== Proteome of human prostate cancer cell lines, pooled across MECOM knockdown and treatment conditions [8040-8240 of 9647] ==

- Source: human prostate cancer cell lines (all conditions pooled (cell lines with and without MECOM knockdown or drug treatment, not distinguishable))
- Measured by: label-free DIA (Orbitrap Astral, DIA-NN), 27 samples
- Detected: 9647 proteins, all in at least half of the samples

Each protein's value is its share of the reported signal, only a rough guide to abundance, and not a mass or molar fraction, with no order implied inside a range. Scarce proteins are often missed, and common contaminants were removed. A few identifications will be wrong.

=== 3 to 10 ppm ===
- AASDH, Beta-alanine-activating enzyme
- ABCC10, ATP-binding cassette sub-family C member 10
- ABCD4, Lysosomal cobalamin transporter ABCD4
- ABHD17C, Alpha/beta hydrolase domain-containing protein 17C
- ADCY3, Adenylate cyclase type 3
- ADCY9, Adenylate cyclase type 9
- ADGRA3, Adhesion G protein-coupled receptor A3
- AMH, Muellerian-inhibiting factor
- ANO8, Anoctamin-8
- ANTKMT, Adenine nucleotide translocase lysine N-methyltransferase
- ARSD, Arylsulfatase D
- ASB1, Ankyrin repeat and SOCS box protein 1
- ATP7B, Copper-transporting ATPase 2
- BTBD10, BTB/POZ domain-containing protein 10
- CEP104, Centrosomal protein of 104 kDa
- CEP128, Centrosomal protein of 128 kDa
- CES2, Cocaine esterase
- CLCN5, H(+)/Cl(-) exchange transporter 5
- CMPK2, UMP-CMP kinase 2, mitochondrial
- COQ2, 4-hydroxybenzoate polyprenyltransferase, mitochondrial
- CYTH1, Cytohesin-1
- DCBLD1, Discoidin, CUB and LCCL domain-containing protein 1
- DGKH, Diacylglycerol kinase eta
- DNAJC22, DnaJ homolog subfamily C member 22
- DOCK4, Dedicator of cytokinesis protein 4
- DSTYK, Dual serine/threonine and tyrosine protein kinase
- DUSP14, Dual specificity protein phosphatase 14
- EAF2, ELL-associated factor 2
- EFNB2, Ephrin-B2
- ENKD1, Enkurin domain-containing protein 1
- EPHA4, Ephrin type-A receptor 4
- EPHA5, Ephrin type-A receptor 5
- FANCE, Fanconi anemia group E protein
- FBLN1, Fibulin-1
- FBXL3, F-box/LRR-repeat protein 3
- FBXW4, F-box/WD repeat-containing protein 4
- FBXW5, F-box/WD repeat-containing protein 5
- FGFRL1, Fibroblast growth factor receptor-like 1
- FNDC10, Fibronectin type III domain-containing protein 10
- GCNT1, Beta-1,3-galactosyl-O-glycosyl-glycoprotein beta-1,6-N-acetylglucosaminyltransferase
- GK5, Glycerol kinase 5
- GPD1, Glycerol-3-phosphate dehydrogenase [NAD(+)], cytoplasmic
- HECTD4, Probable E3 ubiquitin-protein ligase HECTD4
- HOXB4, Homeobox protein Hox-B4
- HSPBAP1, HSPB1-associated protein 1
- ICE1, Little elongation complex subunit 1
- IFT57, Intraflagellar transport protein 57 homolog
- INTS6L, Integrator complex subunit 6-like
- KCTD20, BTB/POZ domain-containing protein KCTD20
- KIAA0586, Protein TALPID3
- KIAA1549, UPF0606 protein KIAA1549
- KPNA5, Importin subunit alpha-6
- LBH, Protein LBH
- LRP6, Low-density lipoprotein receptor-related protein 6
- MAGEA12, Melanoma-associated antigen 12
- MB21D2, Nucleotidyltransferase MB21D2
- MITF, Microphthalmia-associated transcription factor
- MTF1, Metal regulatory transcription factor 1
- MTFR2, Mitochondrial fission regulator 2
- NDN, Necdin
- NEK1, Serine/threonine-protein kinase Nek1
- NEK6, Serine/threonine-protein kinase Nek6
- NKX2-5, Homeobox protein Nkx-2.5
- OSBPL10, Oxysterol-binding protein-related protein 10
- PARD6G, Partitioning defective 6 homolog gamma
- PCDHGB1, Protocadherin gamma-B1
- PDE3B, cGMP-inhibited 3',5'-cyclic phosphodiesterase 3B
- PDE4A, 3',5'-cyclic-AMP phosphodiesterase 4A
- PIP5K1C, Phosphatidylinositol 4-phosphate 5-kinase type-1 gamma
- PLXND1, Plexin-D1
- POLK, DNA polymerase kappa
- PPP1R15B, Protein phosphatase 1 regulatory subunit 15B
- PRICKLE3, Prickle planar cell polarity protein 3
- PRTFDC1, Phosphoribosyltransferase domain-containing protein 1
- RAB26, Ras-related protein Rab-26
- RAB5IF, GEL complex subunit OPTI
- RAD51D, DNA repair protein RAD51 homolog 4
- RAP1GAP2, Rap1 GTPase-activating protein 2
- RBAK, RB-associated KRAB zinc finger protein
- RHOBTB3, Rho-related BTB domain-containing protein 3
- RHPN1, Rhophilin-1
- SEMA6A, Semaphorin-6A
- SENP5, Sentrin-specific protease 5
- SETD5, Histone-lysine N-methyltransferase SETD5
- SGO1, Shugoshin 1
- SHQ1, Protein SHQ1 homolog
- SIK2, Serine/threonine-protein kinase SIK2
- SINHCAF, SIN3-HDAC complex-associated factor
- SLC16A10, Monocarboxylate transporter 10
- SLC20A2, Sodium-dependent phosphate transporter 2
- SLC25A23, Mitochondrial adenyl nucleotide antiporter SLC25A23
- SLC25A42, Mitochondrial coenzyme A transporter SLC25A42
- SMIM26, Small integral membrane protein 26
- SMURF1, E3 ubiquitin-protein ligase SMURF1
- SNAPC1, snRNA-activating protein complex subunit 1
- SYNM, Synemin
- SZT2, KICSTOR complex protein SZT2
- TCEAL8, Transcription elongation factor A protein-like 8
- TERF1, Telomeric repeat-binding factor 1
- TFDP2, Transcription factor Dp-2
- TMCC1, Transmembrane and coiled-coil domains protein 1
- TMEM134, Transmembrane protein 134
- TMEM39A, Transmembrane protein 39A
- TMTC1, Protein O-mannosyl-transferase TMTC1
- TMTC2, Protein O-mannosyl-transferase TMTC2
- TSC22D1, TSC22 domain family protein 1
- TSPAN15, Tetraspanin-15
- TTC31, Tetratricopeptide repeat protein 31
- TTC39A, Tetratricopeptide repeat protein 39A
- TTC39B, Tetratricopeptide repeat protein 39B
- TTPAL, Alpha-tocopherol transfer protein-like
- TUB, Tubby protein homolog
- UBXN8, UBX domain-containing protein 8
- VPS54, Vacuolar protein sorting-associated protein 54
- WDR62, WD repeat-containing protein 62
- XAGE1A, X antigen family member 1
- ZBED4, Zinc finger BED domain-containing protein 4
- ZBTB44, Zinc finger and BTB domain-containing protein 44
- ZFP37, Zinc finger protein 37 homolog
- ZNF121, Zinc finger protein 121
- ZNF320, Zinc finger protein 320
- ZNF33A, Zinc finger protein 33A
- ZNF407, Zinc finger protein 407
- ZNF496, Zinc finger protein 496
- ZNF561, Zinc finger protein 561
- ZNF57, Zinc finger protein 57
- ZNF605, Zinc finger protein 605

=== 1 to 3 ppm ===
- ANKRD13D, Ankyrin repeat domain-containing protein 13D
- ARHGEF28, Rho guanine nucleotide exchange factor 28
- ATXN7L1, Ataxin-7-like protein 1
- B4GALNT3, Beta-1,4-N-acetylgalactosaminyltransferase 3
- BACH1, Transcription regulator protein BACH1
- BCAT1, Branched-chain-amino-acid aminotransferase, cytosolic
- BTBD7, BTB/POZ domain-containing protein 7
- C1QL4, Complement C1q-like protein 4
- CCDC102A, Coiled-coil domain-containing protein 102A
- CD44, CD44 antigen
- CDKN2D, Cyclin-dependent kinase 4 inhibitor D
- CEP83, Centrosomal protein of 83 kDa
- CILK1, Serine/threonine-protein kinase ICK
- CSTPP1, Centriolar satellite-associated tubulin polyglutamylase complex regulator 1
- CTNNBIP1, Beta-catenin-interacting protein 1
- DMRTC2, Doublesex- and mab-3-related transcription factor C2
- DNAJC12, DnaJ homolog subfamily C member 12
- ESPN, Espin
- FAM193B, Protein FAM193B
- FNIP1, Folliculin-interacting protein 1
- FZD2, Frizzled-2
- GALC, Galactocerebrosidase
- GFPT2, Glutamine--fructose-6-phosphate aminotransferase [isomerizing] 2
- GGNBP2, Gametogenetin-binding protein 2
- GTF2H2C, General transcription factor IIH subunit 2-like protein
- IL6ST, Interleukin-6 receptor subunit beta
- JAK2, Tyrosine-protein kinase JAK2
- JRKL, Jerky protein homolog-like
- KAT2B, Histone acetyltransferase KAT2B
- KATNAL1, Katanin p60 ATPase-containing subunit A-like 1
- KDELR1, ER lumen protein-retaining receptor 1
- KIAA0753, Protein moonraker
- KIF3C, Kinesin-like protein KIF3C
- KLF13, Krueppel-like factor 13
- LTBR, Tumor necrosis factor receptor superfamily member 3
- MAPK11, Mitogen-activated protein kinase 11
- MFSD3, Major facilitator superfamily domain-containing protein 3
- MYLK, Myosin light chain kinase, smooth muscle
- NOTCH3, Neurogenic locus notch homolog protein 3
- NPDC1, Neural proliferation differentiation and control protein 1
- NUAK2, NUAK family SNF1-like kinase 2
- NXT2, NTF2-related export protein 2
- PPP2R5B, Serine/threonine-protein phosphatase 2A 56 kDa regulatory subunit beta isoform
- PRIMPOL, DNA-directed primase/polymerase protein
- RCBTB1, RCC1 and BTB domain-containing protein 1
- RNF26, E3 ubiquitin-protein ligase RNF26
- RPS6KC1, Ribosomal protein S6 kinase delta-1
- SCMH1, Polycomb protein SCMH1
- SERINC3, Serine incorporator 3
- SH3YL1, SH3 domain-containing YSC84-like protein 1
- SIKE1, Suppressor of IKBKE 1
- SLC25A28, Mitoferrin-2
- SMYD4, Protein-lysine N-methyltransferase SMYD4
- SNAPC3, snRNA-activating protein complex subunit 3
- SNRK, SNF-related serine/threonine-protein kinase
- SNX33, Sorting nexin-33
- SOX4, Transcription factor SOX-4
- SVBP, Small vasohibin-binding protein
- TAF1B, TATA box-binding protein-associated factor RNA polymerase I subunit B
- TCF7L2, Transcription factor 7-like 2
- TECPR1, Tectonin beta-propeller repeat-containing protein 1
- TRAPPC6A, Trafficking protein particle complex subunit 6A
- TRMT2B, tRNA (uracil-5-)-methyltransferase homolog B
- TSTD2, Thiosulfate sulfurtransferase/rhodanese-like domain-containing protein 2
- TTC3, E3 ubiquitin-protein ligase TTC3
- ZBTB4, Zinc finger and BTB domain-containing protein 4
- ZDHHC21, Palmitoyltransferase ZDHHC21
- ZFP3, Zinc finger protein 3 homolog
- ZNF3, Zinc finger protein 3
- ZNF397, Zinc finger protein 397
- ZNF564, Zinc finger protein 564
- ZNF696, Zinc finger protein 696
- ZNF747, Zinc finger protein 747
- ZNF93, Zinc finger protein 93